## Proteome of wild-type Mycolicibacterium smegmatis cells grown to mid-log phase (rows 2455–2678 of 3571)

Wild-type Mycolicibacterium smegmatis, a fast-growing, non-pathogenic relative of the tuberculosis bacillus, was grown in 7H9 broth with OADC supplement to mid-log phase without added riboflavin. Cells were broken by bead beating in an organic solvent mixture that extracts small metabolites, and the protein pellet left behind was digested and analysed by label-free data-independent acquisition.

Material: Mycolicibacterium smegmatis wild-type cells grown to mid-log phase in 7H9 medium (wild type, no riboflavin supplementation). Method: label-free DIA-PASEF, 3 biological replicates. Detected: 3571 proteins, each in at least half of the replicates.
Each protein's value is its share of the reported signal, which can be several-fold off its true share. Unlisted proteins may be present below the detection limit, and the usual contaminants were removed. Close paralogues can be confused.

| Rank | Id | Name | Abundance (ppm) |
| --- | --- | --- | --- |
| 2455 | selB | selenocysteine-specific translation elongation factor | 52 |
| 2456 | MSMEG_2770 | probable conserved integral membrane alanine and leucine rich protein | 52 |
| 2457 | MSMEG_2420 | DUF4878 domain-containing protein | 52 |
| 2458 | MSMEG_1218 | ABC-type transport system ATP-binding protein II | 52 |
| 2459 | MSMEG_0471 | transcriptional regulator LysR family protein | 51 |
| 2460 | MSMEG_6748 | ATPase component of ABC transporters with duplicated ATPase domains | 51 |
| 2461 | MSMEG_6509 | ABC-type drug export system, ATP-binding protein | 51 |
| 2462 | MSMEG_5862 | short chain dehydrogenase | 51 |
| 2463 | MSMEG_4667 | transcriptional regulator, LysR family protein | 51 |
| 2464 | MSMEG_0369 | DUF4194 domain-containing protein | 51 |
| 2465 | MSMEG_0895 | bacterial regulatory protein, GntR family protein | 51 |
| 2466 | MSMEG_3798 | Uncharacterized protein | 51 |
| 2467 | MSMEG_2164 | transcriptional regulator, putative | 51 |
| 2468 | MSMEG_4664 | IolD protein | 51 |
| 2469 | MSMEG_1023 | integral membrane transporter | 51 |
| 2470 | MSMEG_1854 | valosin containing protein-1 | 51 |
| 2471 | MSMEG_2042 | phosphotransferase enzyme family protein | 51 |
| 2472 | MSMEG_6129 | Histidine kinase/HSP90-like ATPase domain-containing protein | 51 |
| 2473 | MSMEG_5319 | alkylhydroperoxidase AhpD core | 51 |
| 2474 | MSMEG_6210 | Phosphodiesterase | 51 |
| 2475 | MSMEG_4250 | putative membrane transport ATPase | 51 |
| 2476 | recR | Recombination protein RecR | 51 |
| 2477 | MSMEG_6747 | oxidoreductase | 51 |
| 2478 | MSMEG_2405 | MarR-family protein transcriptional regulator | 51 |
| 2479 | MSMEG_0607 | methyltransferase, putative, family protein | 50 |
| 2480 | MSMEG_3761 | putative Clp protease subunit | 50 |
| 2481 | MSMEG_5024 | T/U mismatch-specific DNA glycosylase | 50 |
| 2482 | MSMEG_4191 | Phosphatidylinositol kinase | 50 |
| 2483 | MSMEG_1601 | DUF5319 domain-containing protein | 50 |
| 2484 | MSMEG_4045 | muconolactone delta-isomerase | 50 |
| 2485 | MSMEG_4476 | Uncharacterized protein | 50 |
| 2486 | MSMEG_0141 | probable conserved mce associated transmembrane protein | 50 |
| 2487 | MSMEG_0839 | ATP-dependent protease La (LON) domain subfamily protein | 50 |
| 2488 | MSMEG_2036 | hydrolase, alpha/beta fold family protein | 50 |
| 2489 | MSMEG_2725 | glutamate transporter permease protein GluD | 50 |
| 2490 | MSMEG_5140 | nitrate reductase, alpha subunit | 50 |
| 2491 | MSMEG_3332 | transcriptional regulator, TetR family protein | 50 |
| 2492 | MSMEG_0638 | Conserved hypothetical proline and threonine rich protein | 50 |
| 2493 | MSMEG_0603 | putative acyl-CoA dehydrogenase | 50 |
| 2494 | MSMEG_0906 | DNA-binding protein | 50 |
| 2495 | MSMEG_2492 | D-lactate dehydrogenase | 50 |
| 2496 | MSMEG_3683 | Uncharacterized protein | 50 |
| 2497 | MSMEG_6177 | galactonate dehydratase | 50 |
| 2498 | MSMEG_5923 | acetyl-CoA acetyltransferase | 50 |
| 2499 | MSMEG_2605 | transcriptional regulator, GntR family protein | 50 |
| 2500 | MSMEG_6592 | short-chain dehydrogenase/reductase SDR | 49 |
| 2501 | MSMEG_5970 | probable glutamate-1-semialdehyde 2,1-aminomutase | 49 |
| 2502 | MSMEG_6160 | ATP-dependent rna helicase, dead/deah box family protein | 49 |
| 2503 | MSMEG_4714 | MoaC domain protein | 49 |
| 2504 | MSMEG_0762 | cytochrome P450 FAS1 | 49 |
| 2505 | MSMEG_4392 | organophopsphate acid anhydrase | 49 |
| 2506 | MSMEG_0157 | oxalyl-CoA decarboxylase | 49 |
| 2507 | MSMEG_1356 | DinB superfamily protein | 49 |
| 2508 | MSMEG_6341 | 6-phosphogluconate dehydrogenase, NAD-binding | 49 |
| 2509 | MSMEG_0390 | putative acyltransferase | 49 |
| 2510 | MSMEG_4730 | Fatty acyl-AMP ligase FadD28 and polyketide synthase | 49 |
| 2511 | MSMEG_5906 | putative acyl-CoA dehydrogenase | 49 |
| 2512 | atpC | ATP synthase epsilon chain | 49 |
| 2513 | MSMEG_3790 | RNA methyltransferase, TrmH family protein | 49 |
| 2514 | MSMEG_3995 | Putative hydrolase MSMEG_3995/MSMEI_3903 | 49 |
| 2515 | MSMEG_3120 | Probable alpha-(1->6)-mannopyranosyltransferase MSMEG_3120/MSMEI_3041 | 49 |
| 2516 | MSMEG_1824 | transcriptional regulator, LytR family protein | 49 |
| 2517 | MSMEG_6869 | regulatory protein | 49 |
| 2518 | MSMEG_2956 | NAD dependent epimerase/dehydratase family protein | 49 |
| 2519 | MSMEG_3844 | lipid-transfer protein | 49 |
| 2520 | lys1 | saccharopine dehydrogenase | 49 |
| 2521 | MSMEG_0815 | transcriptional regulator, TetR family protein | 49 |
| 2522 | MSMEG_0515 | probable sugar transporter sugar binding lipoprotein | 49 |
| 2523 | MSMEG_2409 | alpha/beta hydrolase fold family protein | 49 |
| 2524 | moaA | GTP 3',8-cyclase | 49 |
| 2525 | MSMEG_5300 | short-chain type dehydrogenase/reductase | 49 |
| 2526 | MSMEG_0824 | KANL3/Tex30 alpha/beta hydrolase-like domain-containing protein | 49 |
| 2527 | MSMEG_4896 | non-ribosomal peptide synthetase | 48 |
| 2528 | MSMEG_2344 | dehydrogenase | 48 |
| 2529 | MSMEG_1110 | probable conserved transmembrane protein | 48 |
| 2530 | MSMEG_3542 | Uncharacterized protein | 48 |
| 2531 | MSMEG_1944 | membrane protein | 48 |
| 2532 | MSMEG_0580 | Acyl-CoA thioesterase | 48 |
| 2533 | MSMEG_2386 | transcriptional regulator, IclR family protein | 48 |
| 2534 | MSMEG_0320 | putative phosphotriesterase | 48 |
| 2535 | MSMEG_6037 | 2-hydroxy-6-ketonona-2,4-dienedioic acid hydrolase | 48 |
| 2536 | MSMEG_4912 | putative helicase | 48 |
| 2537 | MSMEG_2163 | aldehyde dehydrogenase | 48 |
| 2538 | MSMEG_2811 | hydride transferase 1 | 48 |
| 2539 | MSMEG_3688 | Uncharacterized protein | 48 |
| 2540 | MSMEG_6453 | sulfate permease | 48 |
| 2541 | MSMEG_3132 | DNA-binding protein | 48 |
| 2542 | menJ | Menaquinone reductase | 48 |
| 2543 | MSMEG_4683 | putative formamidopyrimidine-DNA glycosylase | 48 |
| 2544 | MSMEG_2800 | NADPH-dependent fmn reductase | 48 |
| 2545 | MSMEG_1594 | enoyl-CoA hydratase | 48 |
| 2546 | MSMEG_2808 | short-chain dehydrogenase/reductase SDR | 48 |
| 2547 | MSMEG_3517 | HAD-superfamily protein subfamily protein IB hydrolase | 48 |
| 2548 | MSMEG_6662 | short chain dehydrogenase | 47 |
| 2549 | MSMEG_0604 | glyoxylate reductase | 47 |
| 2550 | MSMEG_1317 | transcriptional regulator | 47 |
| 2551 | MSMEG_5817 | Bacterial SCP orthologue domain-containing protein | 47 |
| 2552 | MSMEG_4953 | putative transcriptional regulator | 47 |
| 2553 | MSMEG_0986 | RemM protein | 47 |
| 2554 | MSMEG_1038 | GTP cyclohydrolase II | 47 |
| 2555 | MSMEG_5102 | ABC transporter ATP-binding protein | 47 |
| 2556 | MSMEG_1006 | aminoglycoside phosphotransferase | 47 |
| 2557 | MSMEG_2772 | amino acid permease | 47 |
| 2558 | rpmE | ribosomal protein L31 | 47 |
| 2559 | MSMEG_1734 | Gamma-glutamylcyclotransferase | 47 |
| 2560 | MSMEG_6776 | transcriptional regulator, LysR family protein | 47 |
| 2561 | MSMEG_0828 | immunogenic protein MPT63 | 47 |
| 2562 | MSMEG_6793 | Uncharacterized protein | 47 |
| 2563 | xerC | Tyrosine recombinase XerC | 47 |
| 2564 | MSMEG_0738 | Uncharacterized protein | 47 |
| 2565 | MSMEG_1963 | putative transcriptional regulatory protein | 47 |
| 2566 | MSMEG_4745 | ErfK/YbiS/YcfS/YnhG family protein | 47 |
| 2567 | MSMEG_3780 | adenylate and Guanylate cyclase catalytic domain protein | 47 |
| 2568 | MSMEG_2413 | putative methyltransferase | 47 |
| 2569 | MSMEG_6312 | cytochrome P450 107B1 | 47 |
| 2570 | MSMEG_3514 | Uncharacterized protein | 47 |
| 2571 | MSMEG_5447 | Polyprenol-phosphate-mannose--protein mannosyltransferase | 47 |
| 2572 | MSMEG_3218 | Trp region conserved hypothetical membrane protein | 47 |
| 2573 | MSMEG_1936 | Peptidase metallopeptidase domain-containing protein | 47 |
| 2574 | MSMEG_6029 | Serine aminopeptidase S33 domain-containing protein | 46 |
| 2575 | MSMEG_5913 | Dioxygenase | 46 |
| 2576 | MSMEG_5575 | Repressor | 46 |
| 2577 | MSMEG_0600 | dehydrogenase | 46 |
| 2578 | MSMEG_6321 | glycerol dehydratase large subunit | 46 |
| 2579 | MSMEG_4264 | Transmembrane protein | 46 |
| 2580 | MSMEG_4112 | cyclohexanecarboxylate-CoA ligase | 46 |
| 2581 | cobK | precorrin-6x reductase | 46 |
| 2582 | tgt | queuine tRNA-ribosyltransferase | 46 |
| 2583 | MSMEG_3411 | MOSC domain protein | 46 |
| 2584 | MSMEG_4557 | ABC transporter, ATP-binding protein | 46 |
| 2585 | MSMEG_2072 | 3-hydroxy-3-methylglutaryl-CoA lyase | 46 |
| 2586 | MSMEG_2791 | pyridoxamine 5'-phosphate oxidase family protein | 46 |
| 2587 | ybeY | Endoribonuclease YbeY | 46 |
| 2588 | MSMEG_0187 | acetyltransferase | 46 |
| 2589 | MSMEG_3687 | medium chain acyl-CoA synthetase | 46 |
| 2590 | MSMEG_5775 | LytR/CpsA/Psr family protein | 46 |
| 2591 | MSMEG_0249 | integral membrane protein | 46 |
| 2592 | MSMEG_1711 | ATP binding protein of ABC transporter | 45 |
| 2593 | MSMEG_6343 | Phosphoesterase | 45 |
| 2594 | MSMEG_6508 | MarR-family protein transcriptional regulator | 45 |
| 2595 | MSMEG_1749 | putative monooxygenase | 45 |
| 2596 | MSMEG_3469 | TetR family protein transcriptional regulator | 45 |
| 2597 | MSMEG_4909 | Uncharacterized protein | 45 |
| 2598 | MSMEG_5786 | Thiredoxin | 45 |
| 2599 | MSMEG_3418 | Polyketide cyclase / dehydrase and lipid transport | 45 |
| 2600 | MSMEG_4297 | acyltransferase, ws/dgat/mgat subfamily protein | 45 |
| 2601 | MSMEG_1967 | TetR-family protein transcriptional regulator | 45 |
| 2602 | MSMEG_4271 | DUF8174 domain-containing protein | 45 |
| 2603 | MSMEG_6004 | oxidoreductase, 2-nitropropane dioxygenase family protein | 45 |
| 2604 | MSMEG_5350 | PPE family protein, putative | 45 |
| 2605 | MSMEG_6158 | Uncharacterized protein | 45 |
| 2606 | MSMEG_5328 | dUTPase | 45 |
| 2607 | MSMEG_1102 | twin-arginine translocation pathway signal | 45 |
| 2608 | MSMEG_5682 | p-aminobenzoate N-oxygenase AurF | 45 |
| 2609 | MSMEG_6800 | phosphoribulokinase/uridine kinase | 45 |
| 2610 | moaC | molybdenum cofactor biosynthesis protein C | 45 |
| 2611 | katG1 | Catalase-peroxidase 1 | 45 |
| 2612 | MSMEG_2794 | transcriptional regulator, GntR family protein | 45 |
| 2613 | ripA | Peptidoglycan endopeptidase RipA | 45 |
| 2614 | senX3 | Sensor-like histidine kinase SenX3 | 45 |
| 2615 | MSMEG_1487 | Putative zinc-finger domain-containing protein | 44 |
| 2616 | MSMEG_1268 | nudix hydrolase | 44 |
| 2617 | MSMEG_5308 | Seven-bladed beta-propeller protein MSMEG_5308 | 44 |
| 2618 | MSMEG_4142 | transcriptional repressor, TetR family protein, putative | 44 |
| 2619 | MSMEG_5693 | transporter, major facilitator family protein | 44 |
| 2620 | MSMEG_4765 | transcriptional regulator, MerR family protein | 44 |
| 2621 | MSMEG_2443 | DUF2469 family protein | 44 |
| 2622 | MSMEG_4256 | NLP/P60 family protein | 44 |
| 2623 | MSMEG_0535 | GntR-family protein transcriptional regulator | 44 |
| 2624 | MSMEG_6784 | beta-lactamase | 44 |
| 2625 | MSMEG_2761 | putative secreted alanine rich protein | 44 |
| 2626 | MSMEG_1817 | probable conserved transmembrane protein | 44 |
| 2627 | MSMEG_2546 | transcriptional Regulator, GntR family protein | 44 |
| 2628 | MSMEG_4649 | phytanoyl-CoA dioxygenase | 44 |
| 2629 | recG | ATP-dependent DNA helicase RecG | 44 |
| 2630 | MSMEG_4599 | Uncharacterized protein | 44 |
| 2631 | cobQ | Cobyric acid synthase | 44 |
| 2632 | MSMEG_6486 | oxidoreductase, FAD/FMN-binding | 44 |
| 2633 | MSMEG_6705 | regulatory protein | 44 |
| 2634 | MSMEG_4348 | acetolactate synthase large subunit | 44 |
| 2635 | MSMEG_1599 | RNA polymerase sigma-70 factor | 44 |
| 2636 | gltX | glutamyl-tRNA synthetase | 44 |
| 2637 | ligC | DNA ligase C1 | 44 |
| 2638 | MSMEG_0894 | dihydrodipicolinate reductase | 44 |
| 2639 | MSMEG_3378 | beta-lactamase | 44 |
| 2640 | MSMEG_4888 | periplasmic binding proteins and sugar binding domain of the LacI family protein, putative | 43 |
| 2641 | MSMEG_3358 | YaeQ protein | 43 |
| 2642 | MSMEG_1131 | tryptophan-rich sensory protein | 43 |
| 2643 | MSMEG_3668 | acyl-CoA dehydrogenase | 43 |
| 2644 | MSMEG_6695 | cytochrome P450 | 43 |
| 2645 | mfs | Triacylglyceride transporter MSMEG_3069/MSMEI_2992 | 43 |
| 2646 | MSMEG_0042 | TetR-family protein transcriptional regulator | 43 |
| 2647 | MSMEG_0546 | Methyltransferase type 12 domain-containing protein | 43 |
| 2648 | MSMEG_6886 | transcriptional regulator | 43 |
| 2649 | MSMEG_2583 | putative transcriptional regulator | 43 |
| 2650 | MSMEG_3807 | TetR-type regulator | 43 |
| 2651 | MSMEG_0645 | putative beta-1,3-glucanase | 43 |
| 2652 | MSMEG_0368 | Alanine and proline rich protein | 43 |
| 2653 | folB | dihydroneopterin aldolase | 43 |
| 2654 | MSMEG_4902 | metal-dependent hydrolase of the beta-lactamase superfamily protein III | 43 |
| 2655 | MSMEG_5306 | two-component system response regulator | 43 |
| 2656 | MSMEG_3172 | DNA polymerase IV 1 | 43 |
| 2657 | MSMEG_4279 | adenylate and Guanylate cyclase catalytic domain protein | 43 |
| 2658 | MSMEG_1419 | Mitomycin antibiotics/polyketide fumonisin biosynthesis protein | 43 |
| 2659 | MSMEG_1027 | Luciferase-like domain-containing protein | 43 |
| 2660 | MSMEG_2902 | hydrolase, putative | 43 |
| 2661 | MSMEG_0374 | glycolate oxidase subunit | 43 |
| 2662 | MSMEG_6807 | transcriptional regulator, TetR family protein | 43 |
| 2663 | MSMEG_2183 | Uncharacterized protein | 42 |
| 2664 | MSMEG_0772 | Phytase | 42 |
| 2665 | MSMEG_0540 | transcriptional regulator, putative | 42 |
| 2666 | MSMEG_1227 | transcriptional regulator, GntR family protein | 42 |
| 2667 | MSMEG_4022 | TetR-family protein transcriptional regulator | 42 |
| 2668 | MSMEG_5931 | short chain dehydrogenase | 42 |
| 2669 | MSMEG_6482 | secreted protein | 42 |
| 2670 | MSMEG_0025 | Low molecular weight protein antigen 6 PH domain-containing protein | 42 |
| 2671 | MSMEG_0246 | sensor-type histidine kinase PrrB | 42 |
| 2672 | MSMEG_6267 | thiocyanate hydrolase gamma subunit | 42 |
| 2673 | MSMEG_3313 | xylose repressor, putative | 42 |
| 2674 | MSMEG_4471 | MarR-family protein transcriptional regulator | 42 |
| 2675 | MSMEG_3017 | Uncharacterized protein | 42 |
| 2676 | MSMEG_6421 | transcriptional regulator | 42 |
| 2677 | MSMEG_2343 | methylesterase | 42 |
| 2678 | MSMEG_5018 | Adenylate and Guanylate cyclase catalytic domain protein | 42 |